Title: Mus musculus Clu Clusterin (entries 1 to 219 of 439)

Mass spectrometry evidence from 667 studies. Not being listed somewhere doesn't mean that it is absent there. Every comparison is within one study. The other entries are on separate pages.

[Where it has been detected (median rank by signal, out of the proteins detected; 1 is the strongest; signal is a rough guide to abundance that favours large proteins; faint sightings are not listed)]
- cerebrospinal fluid | rank 10 of 900 (8 studies, middle half 8 to 14)
- reprogrammed hepatocytes | rank 42 of 3800 (1 study)
- ascites | rank 26 of 1500 (2 studies, 26 to 27)
- seminal vesicle | rank 29 of 560 (1 study)
- pancreatic cancer organoids | rank 90 of 5100 (1 study)
- urine | rank 26 of 420 (9 studies, middle half 19 to 38)
- synovial fluid | rank 56 of 2000 (1 study)
- blood serum | rank 33 of 350 (7 studies, 26 to 65)
- afferent mesenteric lymph | rank 35 of 330 (1 study)
- efferent mesenteric lymph | rank 37 of 350 (1 study)
- tear fluid | rank 74 of 1300 (2 studies, 63 to 85)
- KPK cells | rank 130 of 3700 (1 study)
- blood plasma | rank 48 of 450 (20 studies, middle half 36 to 54)
- blood plasma (Mus musculus with Candida albicans) | rank 56 of 450 (1 study)
- amniotic fluid | rank 63 of 530 (1 study)
- abscess interface (Mus musculus with Staphylococcus aureus) | rank 130 of 2200 (1 study)
- pancreatic cancer cells | rank 250 of 7100 (1 study)
- bronchoalveolar lavage fluid | rank 78 of 690 (4 studies, 43 to 230)
- seminal vesicle fluid | rank 71 of 530 (2 studies, 23 to 120)
- urinary catheter (Mus musculus with Enterococcus faecalis) | rank 36 of 140 (1 study)
- kidney abscess (Mus musculus with Staphylococcus aureus) | rank 140 of 2100 (1 study)
- sperm | rank 230 of 4200 (3 studies, 170 to 240)
- lung fibroblasts | rank 300 of 7100 (1 study)
- cochlea | rank 130 of 1300 (1 study)
- prostate | rank 220 of 3100 (2 studies, 94 to 340)
- KP-1 cells | rank 240 of 3600 (1 study)
- oocytes | rank 240 of 3600 (3 studies, 87 to 260)
- peritoneal fluid | rank 59 of 160 (1 study)
- kidney cortex | rank 200 of 1800 (1 study)
- thoracic aorta | rank 320 of 4400 (2 studies, 290 to 350)
- gastric epithelial cells | rank 330 of 4400 (1 study)
- primary hepatocytes | rank 350 of 4900 (2 studies, 210 to 480)
- aorta | rank 280 of 2800 (6 studies, 190 to 650)
- renal proximal tubule cells | rank 260 of 2000 (1 study)
- pancreas | rank 310 of 2700 (5 studies, 96 to 770)
- gonadal adipose tissue | rank 480 of 6400 (1 study)
- brain interstitial fluid | rank 140 of 510 (1 study)
- epididymal white adipose tissue | rank 430 of 4800 (5 studies, 140 to 500)
- aortic arch | rank 260 of 1700 (3 studies, 150 to 590)
- oral lavage | rank 90 of 200 (1 study)
- subcutaneous white adipose tissue | rank 500 of 6100 (3 studies, 450 to 520)
- cecal submucosal edema | rank 290 of 2100 (1 study)
- MII oocytes | rank 480 of 5200 (3 studies, 190 to 670)
- pancreatic islets | rank 510 of 5700 (6 studies, 180 to 860)
- pulmonary artery smooth muscle cells | rank 320 of 2200 (1 study)
- testis | rank 510 of 5200 (9 studies, middle half 280 to 560)
- aortic root | rank 380 of 2400 (1 study)
- hippocampal graft (Homo sapiens with Mus musculus) | rank 710 of 7600 (1 study)
- ovary | rank 680 of 6900 (2 studies, 610 to 750)
- cornea (Mus musculus with Homo sapiens) | rank 240 of 830 (1 study)
- cornea | rank 240 of 880 (1 study)
- stomach | rank 730 of 7700 (3 studies, 700 to 1000)
- late 2-cell embryo | rank 640 of 5200 (2 studies, 590 to 680)
- hepatocytes | rank 720 of 6600 (3 studies, 520 to 880)
- pancreatic ductal adenocarcinoma xenograft (Homo sapiens with Mus musculus) | rank 470 of 2800 (1 study)
- late 1-cell embryo | rank 650 of 5200 (2 studies, 540 to 760)
- pancreatic beta cells | rank 470 of 2700 (2 studies, 140 to 810)
- heart infarct border zone | rank 510 of 2900 (1 study)
- pancreatic epithelial cells | rank 700 of 5400 (1 study)
- middle cerebral artery | rank 320 of 1100 (1 study)
- superior mesenteric artery | rank 480 of 2400 (1 study)
- paw skin | rank 830 of 6900 (2 studies, 800 to 860)
- neuroblastoma tumor | rank 920 of 8200 (2 studies, 790 to 1100)
- tendon | rank 550 of 3000 (2 studies, 450 to 660)
- diaphragm | rank 820 of 6100 (1 study)
- muscle | rank 630 of 3500 (2 studies, 560 to 700)
- saliva | rank 560 of 2700 (1 study)
- left ventricle | rank 730 of 4700 (6 studies, 600 to 1900)
- glomerulus | rank 860 of 6100 (5 studies, 350 to 2000)
- lung | rank 790 of 5000 (21 studies, middle half 430 to 1200)
- right ventricle | rank 770 of 4800 (4 studies, 570 to 2100)
- astrocytes | rank 930 of 6800 (2 studies, 510 to 1400)
- heart left ventricle | rank 650 of 3200 (6 studies, 570 to 1100)
- visceral adipose tissue | rank 920 of 6300 (2 studies, 220 to 1600)
- kidney glomerulus | rank 1100 of 8800 (1 study)
- hippocampal neurons | rank 990 of 7300 (2 studies, 590 to 1400)
- blastocyst | rank 710 of 3600 (2 studies, 250 to 1200)
- podocytes | rank 1000 of 7400 (1 study)
- prefrontal cortex | rank 920 of 5600 (4 studies, 410 to 1000)
- heart | rank 740 of 3500 (34 studies, middle half 590 to 1100)
- small mesenteric artery | rank 410 of 1100 (1 study)
- lung tumor-derived cells | rank 590 of 1800 (1 study)
- cortico-hippocampal neurons | rank 860 of 3800 (1 study)
- thalamus | rank 1300 of 8800 (1 study)
- small cell lung cancer cells | rank 1100 of 5700 (1 study)
- forebrain | rank 970 of 4700 (2 studies, 830 to 1100)
- corpus callosum | rank 1000 of 5100 (2 studies, 980 to 1100)
- sciatic nerve | rank 1100 of 5500 (6 studies, 620 to 2000)
- iKras PDAC cells | rank 1000 of 5100 (1 study)
- spleen | rank 1200 of 7000 (10 studies, middle half 890 to 2300)
- bone marrow | rank 1200 of 6200 (3 studies, 1100 to 1700)
- nucleus pulposus | rank 1000 of 4300 (1 study)
- circle of Willis | rank 980 of 4000 (1 study)
- granulosa cells | rank 890 of 3200 (1 study)
- brain | rank 1000 of 4400 (47 studies, middle half 850 to 1300)
- striatum | rank 1100 of 4700 (9 studies, middle half 900 to 1200)
- frontal cortex | rank 850 of 2800 (2 studies, 790 to 910)
- hippocampus | rank 1000 of 4100 (44 studies, middle half 760 to 1200)
- soleus muscle | rank 1000 of 4200 (7 studies, 300 to 1700)
- Hepa 1-6 cells | rank 1300 of 6100 (2 studies, 1000 to 1500)
- AML12 cells | rank 1000 of 4100 (3 studies, 460 to 1100)
- feces (microbial community with Mus musculus) | rank 450 of 750 (1 study)
- adipose tissue | rank 1300 of 6500 (1 study)
- kidney (Mus musculus with Mouse kidney parvovirus) | rank 760 of 2100 (1 study)
- mammary xenograft tumor (Homo sapiens with Mus musculus) | rank 1500 of 8100 (1 study)
- mixed forebrain culture | rank 980 of 3300 (1 study)
- hypothalamus | rank 1100 of 3900 (9 studies, middle half 880 to 1200)
- lung tumor | rank 1200 of 5000 (2 studies, 390 to 2000)
- skin | rank 890 of 2600 (4 studies, 720 to 1400)
- right atrium | rank 1300 of 5500 (2 studies, 260 to 2300)
- ventral tegmental area | rank 1000 of 3200 (1 study)
- Y1 cells | rank 1000 of 3400 (1 study)
- subcutaneous adipose tissue | rank 1400 of 6200 (2 studies, 1100 to 1800)
- cortex | rank 1200 of 4200 (3 studies, 700 to 1300)
- left atrium | rank 1300 of 5300 (2 studies, 300 to 2300)
- neural retina | rank 1400 of 6200 (2 studies, 1100 to 1800)
- cerebral cortex | rank 1400 of 5600 (12 studies, middle half 960 to 1400)
- kidney | rank 1300 of 5200 (24 studies, middle half 860 to 2600)
- gonadal white adipose tissue | rank 620 of 1000 (1 study)
- RIL-175 cells | rank 840 of 1900 (1 study)
- motor cortex | rank 880 of 2100 (1 study)
- morula | rank 1300 of 4300 (2 studies, 900 to 1600)
- liver | rank 1400 of 4800 (87 studies, middle half 1000 to 1700)
- dorsal root ganglion | rank 1800 of 7900 (3 studies, 1500 to 2400)
- back skin | rank 1200 of 3600 (1 study)
- nucleus accumbens | rank 920 of 1900 (3 studies, 880 to 990)
- muscle-tendon junction | rank 1200 of 3400 (1 study)
- retina | rank 1400 of 4400 (11 studies, middle half 1200 to 2000)
- fetal liver HSPCs | rank 1300 of 3800 (1 study)
- cortical neurons | rank 1700 of 5800 (4 studies, 650 to 2800)
- ML-1 cells | rank 1800 of 7000 (1 study)
- sublingual gland | rank 1400 of 3900 (1 study)
- skeletal muscle | rank 1300 of 3600 (13 studies, middle half 1000 to 1500)
- hippocampal slice culture | rank 940 of 1800 (1 study)
- intestinal organoids | rank 1600 of 5300 (2 studies, 280 to 3000)
- cerebral microvessels | rank 1100 of 2300 (1 study)
- extensor digitorum longus muscle | rank 1300 of 3400 (2 studies, 1000 to 1600)
- lung adenocarcinoma cells | rank 1700 of 5500 (1 study)
- cardiac endothelial cells | rank 1000 of 2100 (1 study)
- large intestine | rank 2000 of 7300 (1 study)
- lens fiber cells | rank 1100 of 2300 (1 study)
- dentate gyrus | rank 1400 of 3800 (2 studies, 830 to 2000)
- hippocampal CA pyramidal cell layer | rank 1400 of 3800 (1 study)
- flexor digitorum brevis muscle | rank 960 of 1700 (1 study)
- BV-2 cells | rank 2000 of 7100 (2 studies, 570 to 3500)
- dentate gyrus granule cell layer | rank 1500 of 3700 (1 study)
- oocytes and preimplantation embryos | rank 1300 of 2600 (1 study)
- triceps brachii muscle | rank 1100 of 2000 (1 study)
- femur | rank 1500 of 3700 (2 studies, 61 to 3000)
- cerebellum | rank 1700 of 4500 (8 studies, middle half 1300 to 2300)
- lens | rank 1400 of 3100 (2 studies, 1300 to 1500)
- hepatoma cells | rank 2400 of 8600 (1 study)
- intestine | rank 2200 of 7600 (3 studies, 1200 to 2900)
- rectus femoris muscle | rank 1300 of 2700 (1 study)
- quadriceps muscle | rank 1400 of 3100 (3 studies, 1300 to 1400)
- submandibular gland | rank 1600 of 3900 (1 study)
- brainstem | rank 1800 of 5000 (2 studies, 1700 to 2000)
- spinal cord | rank 1500 of 3400 (4 studies, 1300 to 2100)
- cardiomyocytes | rank 2000 of 5800 (2 studies, 1900 to 2100)
- medial forebrain bundle | rank 1000 of 1500 (1 study)
- glomeruli | rank 2600 of 9700 (1 study)
- ileum | rank 2100 of 6100 (1 study)
- cortical GFP-negative cells | rank 1700 of 3900 (2 studies, 1700 to 1800)
- gastrocnemius muscle | rank 1600 of 3400 (5 studies, 1000 to 1800)
- brown adipose tissue | rank 1900 of 4600 (9 studies, middle half 1100 to 2100)
- medial prefrontal cortex | rank 1400 of 2400 (1 study)
- full-grown oocytes | rank 1700 of 3800 (2 studies, 1100 to 2300)
- midbrain | rank 2000 of 5100 (1 study)
- cortical cultures | rank 1900 of 4200 (1 study)
- colon | rank 1800 of 3900 (7 studies, 1100 to 3900)
- brain endothelial cells | rank 1900 of 4300 (5 studies, 1600 to 2500)
- peripheral nerve | rank 1600 of 2900 (1 study)
- splenic red pulp macrophages | rank 2500 of 6400 (1 study)
- tibialis anterior muscle | rank 1600 of 2500 (2 studies, 1200 to 2000)
- round spermatids | rank 2300 of 5200 (1 study)
- lineage-negative bone marrow cells | rank 2000 of 4000 (1 study)
- Purkinje cells | rank 1600 of 2600 (1 study)
- thymus | rank 2900 of 7900 (2 studies, 2600 to 3200)
- forepaw | rank 1900 of 3500 (1 study)
- olfactory bulb | rank 1800 of 2800 (1 study)
- small intestine | rank 2700 of 6000 (2 studies, 1800 to 3600)
- proximal colon | rank 2700 of 5900 (1 study)
- distal colon | rank 2800 of 6000 (1 study)
- forebrain excitatory neurons | rank 2600 of 4700 (1 study)
- colon epithelium (Mus musculus with Citrobacter rodentium) | rank 3000 of 6300 (1 study)
- cecum | rank 2500 of 4200 (1 study)
- kidney tubules | rank 3000 of 6100 (2 studies, 2800 to 3300)
- microglia | rank 3200 of 6300 (5 studies, 3000 to 3600)
- Ba/F3 cells | rank 3100 of 5700 (1 study)
- liver endothelial cells | rank 2600 of 4100 (1 study)
- embryo head | rank 3500 of 7400 (1 study)
- MIN6 cells | rank 3100 of 5600 (2 studies, 2000 to 4200)
- forearm bone | rank 3300 of 6400 (1 study)
- colon (Mus musculus with Citrobacter rodentium) | rank 2800 of 4700 (1 study)
- colon epithelial cells | rank 3700 of 6800 (3 studies, 2100 to 3900)
- pelvis | rank 3500 of 6100 (1 study)
- E0771 cells | rank 3500 of 6000 (1 study)
- spinal cord stem cell cultures | rank 3400 of 4900 (1 study)
- anterior presomitic mesoderm | rank 4300 of 7800 (1 study)
- mIMCD3 cells | rank 3700 of 5400 (1 study)
- cardiac outflow tract | rank 4000 of 6200 (1 study)
- posterior presomitic mesoderm | rank 4400 of 7800 (1 study)
- jejunum | rank 3700 of 5400 (3 studies, 590 to 4700)
- somites | rank 4500 of 7800 (1 study)
- embryonic fibroblasts | rank 4500 of 7700 (3 studies, 730 to 4600)
- primary neurons | rank 5000 of 9200 (1 study)
- peritoneal macrophages | rank 4400 of 6800 (1 study)
- gonadal white adipocytes | rank 4700 of 7600 (1 study)
- cultured microglia | rank 4700 of 7000 (1 study)

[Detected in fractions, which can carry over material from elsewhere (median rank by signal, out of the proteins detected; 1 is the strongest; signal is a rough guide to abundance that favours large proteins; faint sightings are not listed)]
- pancreatic cancer cells, culture medium | rank 1 of 2800 (1 study)
- 8661 pancreatic cancer cells, culture medium | rank 1 of 2600 (1 study)
- hepatocytes, culture medium | rank 1 of 1400 (1 study)
- reprogrammed hepatocytes, culture medium | rank 3 of 1700 (1 study)
- pancreatic cancer cell lines, culture medium | rank 4 of 650 (1 study)
- astrocytes, culture medium | rank 11 of 3400 (1 study)
- brain, amyloid plaques | rank 5 of 610 (1 study)
- primary hepatocytes, culture medium | rank 15 of 2900 (1 study)
- SCLC cells, extracellular vesicles | rank 16 of 2300 (1 study)
- AML12 cells, extracellular vesicles | rank 6 of 240 (1 study)